**Rhodotorula toruloides RHTO_05854, Protein of heat shock protein 70 family**

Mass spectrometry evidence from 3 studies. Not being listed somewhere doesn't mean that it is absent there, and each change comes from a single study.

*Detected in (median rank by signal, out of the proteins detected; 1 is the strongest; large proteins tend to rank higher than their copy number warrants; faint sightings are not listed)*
• cultured cells | no. 410 of 2800 (3 studies, 200 to 520)

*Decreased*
• Rhodotorula toruloides cells grown on xylose in batch bioreactors | 120 h stationary phase vs 48 h exponential phase | 2.1× (n=3)
• Rhodotorula toruloides cells grown on xylose in batch bioreactors | 168 h late stationary phase vs 48 h exponential phase | 2.2× (n=3)